# HBM, Hemoglobin subunit mu in Homo sapiens

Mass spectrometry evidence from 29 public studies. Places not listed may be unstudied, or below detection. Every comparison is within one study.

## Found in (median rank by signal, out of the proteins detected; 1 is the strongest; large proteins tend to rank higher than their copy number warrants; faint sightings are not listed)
bone marrow reticulocytes  no. 19 of 1700 (1 study)
reticulocytes  no. 27 of 1200 (1 study)
vertebra bone marrow  no. 61 of 5400 (1 study)
pelvis bone marrow  no. 70 of 5500 (1 study)
pelvis  no. 220 of 5400 (1 study)
vertebra  no. 260 of 5700 (1 study)
skull bone marrow  no. 230 of 4300 (1 study)
placenta  no. 410 of 2000 (2 studies, 400 to 430)
placental villi  no. 660 of 3200 (1 study)
blood  no. 360 of 950 (3 studies, 190 to 400)
placental villi (Homo sapiens with Zika virus)  no. 680 of 3200 (1 study)
red blood cells  no. 380 of 880 (2 studies, 370 to 380)
skull  no. 990 of 4200 (2 studies, 450 to 1500)
vertebral bone marrow  no. 500 of 760 (1 study)
intervertebral disc  no. 680 of 1400 (1 study)
bone marrow plasma cells  no. 2100 of 5900 (1 study)
infected red blood cells (Plasmodium falciparum with Homo sapiens)  no. 1300 of 1900 (1 study)
imBMEP-A cells  no. 1900 of 3500 (1 study)
meninges  no. 2100 of 3100 (1 study)
peripheral blood AML blasts  no. 2900 of 5500 (1 study)
subcutaneous adipose tissue  no. 2900 of 4800 (2 studies, 2200 to 3700)
mobilized peripheral blood CD34+ cells  no. 3900 of 8300 (1 study)
peripheral blood leukemia cells  no. 3300 of 5600 (3 studies, 2700 to 3600)
carotid atherosclerotic plaque  no. 3000 of 4400 (1 study)
temporal artery  no. 2900 of 4200 (1 study)
breast  no. 4100 of 7300 (1 study)

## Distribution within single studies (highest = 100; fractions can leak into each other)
white adipose tissue 100, stromal vascular fraction 67
bone marrow reticulocytes 100, reticulocytes 61, red blood cells 2

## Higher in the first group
late basophilic stage vs proerythroblast/early basophilic stage, in FACS-sorted erythroid cells from in vitro differentiation of human CD34+ hematopoietic stem and progenitor cells: 4.7× (n=4)
polychromatophilic stage vs late basophilic stage, in FACS-sorted erythroid cells from in vitro differentiation of human CD34+ hematopoietic stem and progenitor cells: 4.5× (n=4)
reconditioning with whole blood vs decellularized, in tissue-engineered human veins: 2.1× (n=15)

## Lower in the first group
adrenocortical tumour vs normal adrenal tissue, in adrenal gland tissue from children: 3× (n=32)
triple-negative breast tumor vs matched adjacent non-tumor tissue, in surgically resected breast tissue from patients with triple-negative breast cancer: 13× (n=9)
erythrocytes vs circulating reticulocytes, in human erythrocytes isolated from peripheral blood vs human circulating reticulocytes isolated from peripheral blood: 35× (n=4)

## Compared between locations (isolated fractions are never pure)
skull vs pelvis, in Homo sapiens: 1.7× lower (n=15)
skull vs vertebra, in Homo sapiens: 1.6× lower (n=15)